# APZ42_017798 (Long-chain specific acyl-CoA dehydrogenase, mitochondrial) in Daphnia magna

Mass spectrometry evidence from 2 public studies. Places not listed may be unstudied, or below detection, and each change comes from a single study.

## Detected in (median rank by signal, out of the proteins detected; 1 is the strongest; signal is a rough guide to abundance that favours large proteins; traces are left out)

gut | rank 150 of 5000 (1 study)
whole organism | rank 300 of 2300 (1 study)
whole body | rank 530 of 4400 (1 study)